Beta-crystallin B3 (Crybb3), Mus musculus

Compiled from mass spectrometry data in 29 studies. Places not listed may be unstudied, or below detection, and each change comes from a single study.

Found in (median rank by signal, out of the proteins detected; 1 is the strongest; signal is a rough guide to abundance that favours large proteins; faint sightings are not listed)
lens  rank 3 of 3100 (2 studies)
lens fiber cells  rank 8 of 2300 (1 study)
cornea (Mus musculus with Homo sapiens)  rank 220 of 830 (1 study)
retina  rank 660 of 3800 (12 studies, middle half 460 to 910)
MIN6 cells  rank 1300 of 3000 (1 study)
neural retina  rank 2200 of 6200 (2 studies, 1800 to 2600)
pancreatic islets  rank 3200 of 8500 (2 studies, 1000 to 5300)
primary hepatocytes  rank 2700 of 4900 (2 studies)
embryo head  rank 3400 of 7400 (1 study)

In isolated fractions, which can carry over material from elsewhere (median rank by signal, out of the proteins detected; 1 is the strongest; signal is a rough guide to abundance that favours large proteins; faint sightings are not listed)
lens, cytoskeleton  rank 4 of 200 (1 study)
lens, membranes  rank 7 of 330 (1 study)

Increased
Lrrc58 siRNA B vs scramble siRNA [primary hepatocytes isolated from mouse liver, cultured]: 1.3× (n=5)
postnatal day 1 vs embryonic day 15.5, wild type [whole lenses of postnatal day 1 C57BL/6J mice vs whole lenses of embryonic day 15.5 C57BL/6J mice]: 2.7× (n=3)
postnatal day 30 vs postnatal day 1, wild type [whole lenses of postnatal day 30 C57BL/6J mice vs whole lenses of postnatal day 1 C57BL/6J mice]: 1.5× (n=3)
NPLC0393 vs no NPLC0393, both with CCl4 [liver of male C57BL/6 mice]: 1.5× (n=3)
lean-mouse adipocyte EVs (ultracentrifugation) vs vehicle [SILAC heavy-labelled mouse MIN6 insulinoma cells]: 1.5× (n=4)
24 h 2D culture of primary hepatocytes vs whole liver [primary hepatocytes isolated from liver of adult male C57BL/6NTac mice and 2D-cultured vs liver of adult male C57BL/6NTac mice]: quantified only in Cultured 24 h (n=8)
spared nerve injury vs sham surgery, 14 days after [sciatic nerve of 4-week-old female mice]: 1.8× (n=5)
spared nerve injury vs sham surgery, 14 days after [sciatic nerve of 4-week-old male mice]: 1.7× (n=6)

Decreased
oxaliplatin (50 uM, 48 h) vs vehicle [cultured dorsal root ganglion explants of adult wild-type mice]: 1.8× (n=4)
K6W-Ub transgenic vs wild type, at postnatal day 1 [whole lenses of postnatal day 1 C57BL/6J mice]: 1.8× (n=3)
Crybb3 promoter deletion vs wild type, 6 weeks old [whole lenses of 6-week-old C57BL/6 mice]: 13× (n=2)
Crybb3 promoter deletion vs wild type, 3 months old [whole lenses of 3-month-old C57BL/6 mice]: 55× (n=2)
CCl4 vs olive oil control [liver of male C57BL/6 mice]: 1.3× (n=3)